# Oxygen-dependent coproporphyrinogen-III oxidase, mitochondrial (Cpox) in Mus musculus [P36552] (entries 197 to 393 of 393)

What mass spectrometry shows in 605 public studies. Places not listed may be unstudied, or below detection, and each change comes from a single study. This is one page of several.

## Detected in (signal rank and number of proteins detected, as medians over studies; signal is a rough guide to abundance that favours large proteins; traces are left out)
- spermatocytes	#3000 of 7000 (1 study)
- peritoneal mast cells	#2500 of 4700 (1 study)
- ML-1 cells	#3000 of 7000 (1 study)
- NSC-34 cells	#2900 of 6300 (1 study)
- brain	#2800 of 5800 (33 studies, middle half 2400 to 3400)
- microglia	#2900 of 6100 (8 studies, middle half 2600 to 3100)
- cultured microglia	#3100 of 7000 (1 study)
- γδT17 cells	#2900 of 6100 (1 study)
- bone marrow monocytes	#2400 of 4100 (1 study)
- corpus callosum	#2700 of 5100 (2 studies, 2300 to 3000)
- lung neutrophils	#2300 of 3800 (1 study)
- cortical cultures	#2500 of 4200 (1 study)
- brainstem	#2200 of 3300 (1 study)
- GT1-7 cells	#2500 of 4200 (1 study)
- retinal progenitor cells	#2700 of 4700 (1 study)
- cortex	#3200 of 6700 (1 study)
- thoracic aorta	#3500 of 7900 (1 study)
- back skin	#2400 of 3600 (1 study)
- intestinal crypts	#2500 of 4100 (1 study)
- B cells	#3300 of 6800 (2 studies, 2100 to 4500)
- subcutaneous adipose tissue	#3200 of 6200 (2 studies, 780 to 5600)
- gonadal adipose tissue	#3200 of 6400 (1 study)
- primary neurons	#3900 of 9200 (1 study)
- iKras PDAC cells	#2900 of 5100 (1 study)
- BMA3.1A7 cells	#3100 of 5500 (1 study)
- glomeruli	#4100 of 9700 (1 study)
- B16-F10 cells	#3600 of 7400 (1 study)
- hypothalamus	#3300 of 6300 (5 studies, 2400 to 3700)
- spermatogonia	#3200 of 5900 (2 studies, 2600 to 3800)
- Th17 cells	#2800 of 4600 (2 studies, 1600 to 4000)
- immortalized macrophages	#3000 of 4900 (1 study)
- spinal cord	#3100 of 5300 (2 studies, 1700 to 4500)
- olfactory bulb	#2900 of 4800 (2 studies, 1900 to 4000)
- BV-2 cells	#3400 of 6200 (3 studies, 240 to 3700)
- cecum	#2800 of 4200 (1 study)
- prefrontal cortex	#3200 of 5600 (4 studies, 2400 to 3900)
- cortical astrocytes	#3500 of 6500 (1 study)
- striatum	#3700 of 7200 (4 studies, 3100 to 4500)
- sperm	#2900 of 4600 (2 studies, 2700 to 3100)
- gonadal white adipocytes	#3800 of 7600 (1 study)
- round spermatids	#3400 of 6100 (2 studies, 2900 to 3900)
- AML cells	#3300 of 5600 (1 study)
- cortico-hippocampal neurons	#2800 of 4000 (1 study)
- subcutaneous white adipose tissue	#3500 of 6100 (3 studies, 3200 to 4300)
- neocortex	#3200 of 5100 (1 study)
- hematopoietic progenitor cells	#3700 of 6600 (1 study)
- epididymal white adipose tissue	#3700 of 6700 (2 studies, 3400 to 4100)
- brown adipose tissue	#3600 of 6000 (3 studies, 3500 to 5000)
- aorta	#3300 of 4800 (1 study)
- cortical neurons	#4100 of 7300 (2 studies, 3800 to 4400)
- MutuDC cells	#3900 of 6400 (1 study)
- mast cells	#3900 of 6600 (1 study)
- midbrain	#3400 of 5100 (1 study)
- embryo head	#4200 of 7400 (1 study)
- sciatic nerve	#4000 of 6700 (4 studies, 2700 to 4400)
- visceral adipose tissue	#3900 of 6300 (2 studies, 2400 to 5500)
- adipose tissue	#4300 of 6500 (1 study)

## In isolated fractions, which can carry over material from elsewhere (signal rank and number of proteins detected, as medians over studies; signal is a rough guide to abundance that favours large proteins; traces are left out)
- primary hepatocytes, insoluble fraction	#220 of 2200 (1 study)
- liver, cytoplasm	#400 of 6600 (1 study)
- liver, mitochondria	#230 of 1800 (8 studies, middle half 200 to 280)
- hippocampus, synaptic membranes	#320 of 2900 (1 study)
- liver, extracellular vesicles	#260 of 1400 (1 study)
- primary hepatocytes, culture medium	#390 of 2900 (1 study)
- kidney, mitochondria	#260 of 1100 (2 studies, 210 to 320)
- kidney, integral membranes	#350 of 1700 (1 study)
- mesothelial cells, membranes	#700 of 6000 (1 study)
- retina photoreceptor segments, photoreceptor segments	#500 of 3000 (1 study)
- kidney, extracted fraction	#470 of 2300 (1 study)
- prefrontal cortex, synaptic membranes	#570 of 3100 (1 study)
- striatum, synaptic membranes	#600 of 3000 (1 study)
- hepatic stellate cells, membranes	#700 of 3900 (1 study)
- heart, mitochondria	#570 of 2400 (2 studies, 470 to 680)
- intestinal organoids, mitochondria	#620 of 2700 (1 study)
- liver, membranes	#750 of 3500 (1 study)
- small intestinal epithelial cells, cytosol	#930 of 4900 (1 study)
- liver, nuclear extract	#1100 of 6500 (1 study)
- embryonic fibroblasts, membranes	#890 of 3700 (1 study)
- heart, membranes	#1000 of 4900 (1 study)
- brown adipocytes, mitochondria	#870 of 3200 (1 study)
- heart left ventricle, soluble fraction	#960 of 3800 (1 study)
- bone marrow, membranes	#1500 of 8500 (1 study)
- small intestinal epithelial cells, membranes	#1400 of 6400 (1 study)
- kidney, nuclear extract	#1700 of 7200 (1 study)
- cerebral cortex, synaptoneurosomes	#2200 of 8600 (1 study)
- hippocampus, synaptosomes	#2300 of 8100 (1 study)

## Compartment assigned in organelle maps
- mitochondrion	cortical neurons, primary neurons, liver, E14TG2a cells, RAW264.7 cells

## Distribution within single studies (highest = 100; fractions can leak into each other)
- liver mitochondria 100, kidney mitochondria 71, heart mitochondria 11, brown adipose tissue mitochondria 1
- liver 100, kidney 81, brain 16
- kidney 100, lung 93, spleen 33, thymus 21
- blastocyst 100, morula 57, 8-cell embryo 53, 4-cell embryo 44, down to late 2-cell embryo 42
- liver 100, kidney 64, brain 20
- spleen 100, bone marrow 88, kidney 76, liver 63, down to subcutaneous white adipose tissue 6
- paw skin 100, dorsal spinal cord 73, dorsal root ganglion 57, sciatic nerve 30
- fractions of 4T1 cells: motile vesicles 100, blebbisomes 68, 2800 g pellet 23, large extracellular vesicles 14, down to small extracellular vesicles 6

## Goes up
- primary B cells from mouse lymph nodes, activated in culture | LPS + IL-4 stimulation vs naive | 1.9× (n=3)
- CD19+ B cells sorted from lymph nodes of adult C57BL/6 mice | LPS and IL-4 (24 h) vs naive | 1.6× (n=3)
- splenic CD23+ B cells from mice, purified and stimulated in vitro | TLR9 ligand added vs none, in wild-type B cells stimulated with anti-IgM and anti-CD40 | 1.8× (n=4)
- splenic CD23+ B cells from mice, purified and stimulated in vitro | TLR9 ligand added vs none, in Rock1 knockout B cells stimulated with anti-IgM and anti-CD40 | 2× (n=4)
- B cells purified from lymph nodes of adult C57BL/6 mice | anti-CD40 + IL-4 (40 h) vs naive | 4.3× (n=3)
- B cells purified from lymph nodes of adult C57BL/6 mice | anti-IgM + anti-CD40 (40 h) vs naive | 2× (n=3)
- B cells purified from lymph nodes of adult C57BL/6 mice | anti-IgM + anti-CD40 + IL-4 (40 h) vs naive | 2.3× (n=3)
- brain of C57BL/6J mice | 4 weeks vs 1 week of age | 1.9× (n=9)
- primary CD4+ T cells from mice transduced with a Foxk1 vector vs primary CD4+ T cells from mice transduced with an empty vector | FOXK1 overexpression vs empty vector, both activated with CD3/CD28 for 24 h | 1.6× (n=4)
- primary CD4+ T cells from mice transduced with an empty vector | CD3/CD28 activation for 24 h vs non-stimulated, empty vector | 2.2× (n=4)
- primary CD4+ T cells from mice transduced with an empty vector | CD3/CD28 activation for 48 h vs non-stimulated, empty vector | 3.8× (n=4)
- mouse CD8 T cells activated and expanded in culture for 8 days | Dot1l knockout vs wild type | 1.9× (n=4)
- mouse CD8 T cells activated and expanded in culture for 8 days | SGC-0946 vs DMSO | 1.6× (n=4)
- EpCAM+ colonic epithelial cells sorted from distal colon of C57BL/6 mice | wild-type C. rodentium-attached cells (6 dpi) vs uninfected | 1.8× (n=3)
- immortalized mouse embryonic fibroblasts | Clpp knockout plus Lonp1 knockdown vs control | 1.8× (n=3)
- mouse embryonic stem cells (E14TG2a) differentiated towards epiblast-like cells | 72 h of epiblast-like cell induction vs untreated | 1.8× (n=4)
- medium conditioned for 24 h by gonadal white adipose tissue adipocytes from high-fat-diet-fed mice | medium from Atg7 knockout adipocytes vs medium from wild type adipocytes, both on high-fat diet | 1.9× (n=4)
- Slc33a1 knockout KPK mouse lung cancer cells | Slc33a1 knockout with empty vector vs Slc33a1 cDNA add-back | 1.7× (n=3)
- liver of female Lal-/- (lysosomal acid lipase-deficient) mice | lanifibranor (30 mg/kg, 21 days) vs vehicle | 2.5× (n=4)
- liver of mice | liver-specific Lonp1 knockout vs wild type | 2× (n=3)
- cytoplasmic fraction of livers from 3-month-old C57BL/6 mice | p62 S351A knock-in vs p62 wild type, both with hepatocyte Atg7 knockout | 1.6×
- cytoplasmic fraction of livers from 3-month-old C57BL/6 mice | p62 T352A knock-in vs p62 wild type, both with hepatocyte Atg7 knockout | 2.2×
- distant normal liver tissue of mice with hepatocellular carcinoma | HCC recurrence vs no recurrence | 1.7× (n=7)
- liver of mice | high-fat diet vs low-fat diet | 1.6× (n=5)
- cultured primary mouse mast cells | IgE, IL-4 and IL-33 vs untreated | 1.5× (n=4)
- allograft tumors of mouse melanoma cells grown in C57BL/6 mice | Ndufs4 knockout vs non-targeting control | 1.4× (n=4)
- oocyte-like cells (mini-oocytes) induced in culture from mouse embryonic stem cells vs fully grown oocytes collected from ovaries of mice | 4F mini-oocytes (day 21) vs in vivo fully grown oocytes | 4× (n=3)
- oocyte-like cells (mini-oocytes) induced in culture from mouse embryonic stem cells vs fully grown oocytes collected from ovaries of mice | 8F mini-oocytes (day 21) vs in vivo fully grown oocytes | 2.1× (n=3)
- YFP-high sorted Purkinje neurons of mice | Mfn2 knockout vs control, at 8 weeks | 2.8× (n=3)
- testes of adult mice | Mov10l1 conditional knockout vs littermate control | 2.2× (n=5)

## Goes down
- primary B cells from mouse lymph nodes, activated in culture | rapamycin vs no rapamycin, both with anti-IgM + anti-CD40 + IL-4 | 1.7× (n=3)
- FACS-sorted blood progenitor cells from mice | GATA-2 -77 enhancer mutant vs wild type | 1.6× (n=3)
- tibial bone marrow of adult male C57BL/6JCrl mice | adenine-induced chronic kidney disease vs control diet, both vehicle-treated | 1.9× (n=5)
- C2C12 mouse myoblast cells | Zbed6 knockout vs wild type | 1.5×
- in vitro activated cytotoxic T lymphocytes from mouse, maintained in IL-2 | Usp30 knockout vs wild type, IL-2 maintained | 3.6× (n=4)
- in vitro activated cytotoxic T lymphocytes from mouse, maintained in IL-2 | Usp30 knockout vs wild type, both restimulated with anti-CD3 for 4.5 h | 3.6× (n=4)
- in vitro activated cytotoxic T lymphocytes from mouse, maintained in IL-2 | Usp30 knockout vs wild type, both restimulated with anti-CD3 for 4.5 h plus cycloheximide | 4.8× (n=4)
- duodenum of adult MCPT5Cre x ST2f/f mast cell ST2 conditional knockout mice | Hpb infection (day 14) vs naive, in mast cell ST2 cKO mice | 1.6× (n=4)
- ZFP143-FKBP knock-in E14 mouse embryonic stem cells | dTAG-V1 (24 h) vs DMSO | 2.6× (n=4)
- mouse EPP2 pancreatic cancer cells with doxycycline-induced Cas9 | 50 nM rapamycin (40 h) vs DMSO in control cells | 1.6× (n=5)
- heart tissue of mice | heterozygous Chchd10 mutant knock-in vs wild type | 1.5× (n=4)
- hearts of mice | Rbm20-R636Q homozygous (DCM) vs wild type, both given PBS | 1.9× (n=4)
- NP-40 soluble fraction of left ventricles of 14-17 week old mice | Rbm20 P635L knock-in vs wild type | 1.5× (n=6)
- NP-40 soluble fraction of left ventricles of 14-17 week old mice | Rbm20 R636Q knock-in vs wild type | 1.7× (n=6)
- immortalized bone-marrow-derived macrophages from mice | Pam3CSK4 priming then transfected Kdo2-lipid A vs untreated | 2.9× (n=3)
- immortalized bone-marrow-derived macrophages from mice | Pam3CSK4 priming then transfected lipid IVa vs untreated | 1.9× (n=3)
- kidney of adult mice | unilateral ureteral obstruction vs sham operation | 13× (n=5)
- mitochondria isolated from liver of adult C3H/HeJ mice | DEN-induced tumor vs nontumor tissue of DEN-treated mice | 1.9× (n=9)
- livers of 5-week-old HyD-LIR flox/flox mice | hepatocyte-specific HyD-LIR-Venus expression (Alb-Cre) vs HyD-LIR flox/flox control without Cre | 2×
- liver of adult C57BL/6 mice | NRF1 knockout vs control | 3.6× (n=12)
- livers of adult female mice after 24 h fasting | hepatocyte Tsc1 knockout vs wild type | 1.5× (n=4)
- livers of adult female mice after 24 h fasting | hepatocyte Tsc1 knockout with RagA GTP vs wild type | 2.2× (n=4)
- cytoplasmic fraction of livers from 3-month-old C57BL/6 mice | hepatocyte-specific Atg7 knockout vs control | 1.9×
- liver of mice | long-acting glucagon analogue vs vehicle, chow diet | 1.9× (n=4)
- quiescent primary lung fibroblasts from mice, grown to confluence in culture | 32 °C vs 37 °C, both in 350 mOsm/l medium | 1.9× (n=2)
- mouse MBEC4 brain microvascular endothelial cells | GCN2iB vs DMSO, in normal arginine medium | 1.7× (n=3)
- mouse prostate cancer MPC3 cells | RNF185 shRNA knockdown vs empty pLKO vector control | 1.6× (n=3)
- mouse NIH-3T3 fibroblasts | valinomycin vs vehicle | 1.9× (n=3)
- NIH 3T3 mouse fibroblasts embedded in 3D collagen type I matrices | anoxia vs normoxia, both in soft collagen matrix | 3.1× (n=3)
- oocytes isolated from mouse ovaries | postnatal day 15 vs day 10 | 1.9× (n=6)
- retina of dark-reared C57BL/6J mice at about postnatal day 37 | rd10 retinal degeneration vs wild type, both dark-reared | 1.7× (n=4)
- right ventricle of mice | Pkp2 conditional knockout vs control | 1.4× (n=5)
- sciatic nerve of C57BL/6J mice | 14-week-old vs 4-week-old females | 1.6× (n=3)
- spleen of C57BL/6J mice | 4 weeks vs 1 week of age | 2.2× (n=10)
- spleen of C57BL/6J mice | 8 weeks vs 4 weeks of age | 3.2× (n=10)

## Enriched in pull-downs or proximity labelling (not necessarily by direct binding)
- benzonase-treated chromatin immunoprecipitates from formaldehyde-crosslinked liver of C57BL/6N mice | BMAL1 pull-down vs IgG control, with benzonase | 4.2× (n=4)
- antibody-guided proximity-labeling pull-downs from mouse RAW264.7 macrophage cells | SSBP1 antibody vs PABPC1 antibody | 2.7× (n=3)

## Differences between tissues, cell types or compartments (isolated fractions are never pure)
- extracellular vesicles from mouse 4T1 breast cancer cells | MoVes vs small EVs | 17× higher (n=3)
- extracellular vesicles from mouse 4T1 breast cancer cells | MoVes vs large EVs | 5.9× higher (n=3)
- Mus musculus | isolated brain endothelial cells vs full brain tissue | 1.6× higher (n=4)
- Mus musculus synaptic membranes | cerebellum vs hippocampus, males | 10× lower (n=4)
- Mus musculus | GFP-positive interneurons vs GFP-negative cells, both sham | 1.6× lower (n=6)
- FACS-sorted cells from mouse embryonic stem cell-derived gastruloids | BFP-positive vs reporter-negative cells | 1.8× higher (n=3)
- FACS-sorted cells from mouse embryonic stem cell-derived gastruloids | RFP-positive vs reporter-negative cells | 2.4× higher (n=3)
- Mus musculus mitochondria | heart vs brown adipose tissue | 12× higher (n=5)
- Mus musculus | kidney vs brain | 4.9× higher (n=2)
- Mus musculus | kidney vs brain | 3.1× higher (n=2)
- Mus musculus nuclear extract | kidney vs liver, ZT4 | 1.8× lower (n=3)
- Mus musculus nuclear extract | kidney vs liver, ZT10 | 3× lower (n=3)
- heart tissue of mice | left atrium vs left ventricle | 1.5× lower (n=3)
- Mus musculus mitochondria | liver vs heart | 9.2× higher (n=5)
- hepatocytes sorted by CD73 and E-cadherin from mouse liver | lobule layer 8 vs lobule layer 1 | 3.3× lower (n=5)
- Mus musculus | liver vs brain | 6.1× higher (n=2)
- Mus musculus | liver vs brain | 4.9× higher (n=2)
- Mus musculus nuclear extract | lung vs liver, ZT7 | 2.5× lower (n=3)
- Mus musculus nuclear extract | lung vs liver, ZT10 | 8.4× lower (n=3)
- Mus musculus | pDC vs cDC2 | 1.9× higher (n=4)
- Mus musculus | preCFU-E vs preMegE, both wild type | 4.6× higher (n=3)
- Mus musculus | outer nuclear layer vs photoreceptor segments, in control mice | 9.5× lower (n=6)
- Mus musculus | epithelial cell-enriched fraction vs whole jejunum tissue | 1.6× higher (n=9)
- Mus musculus T-cell blasts | TIS vs parental cell lysate | 5.3× lower (n=3)
- Mus musculus T-cell blasts | exosomes vs parental cell lysate | 29× lower (n=3)
- Mus musculus T-cell blasts | TIS vs parental cell lysate | 48× lower (n=3)
- Mus musculus T-cell blasts | CD8+ vs CD4+ T-cell blast lysate | 1.6× higher (n=3)
- Mus musculus | thymus vs spleen | 1.8× lower (n=3)

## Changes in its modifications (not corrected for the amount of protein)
- S101 phosphorylation (P36552): mouse Ba/F3 pro-B cells expressing JAK2 | JAK2 V617F vs wild-type JAK2, both untreated | 1.9× higher (n=4)
- S101 phosphorylation (P36552): liver of mice | long-acting glucagon analogue vs vehicle, chow diet | 1.9× lower (n=4)
- S101 phosphorylation (P36552): quiescent primary lung fibroblasts from mice, grown to confluence in culture | 450 mOsm/l medium vs 350 mOsm/l control, both at 37 °C | 1.4× lower (n=2)
- S117 phosphorylation (P36552): liver of mice | long-acting glucagon analogue vs vehicle, chow diet | 3× higher (n=4)
- S333 phosphorylation (P36552): quiescent primary lung fibroblasts from mice, grown to confluence in culture | 450 mOsm/l medium vs 350 mOsm/l control, both at 37 °C | 1.5× lower (n=2)
- S333 phosphorylation (P36552): quiescent primary lung fibroblasts from mice, grown to confluence in culture | 32 °C vs 37 °C, both in 350 mOsm/l medium | 1.5× lower (n=2)
- S99 phosphorylation (P36552): quiescent primary lung fibroblasts from mice, grown to confluence in culture | 450 mOsm/l medium vs 350 mOsm/l control, both at 37 °C | 1.7× lower (n=2)
- S99 phosphorylation (P36552): quiescent primary lung fibroblasts from mice, grown to confluence in culture | 32 °C vs 37 °C, both in 350 mOsm/l medium | 1.4× lower (n=2)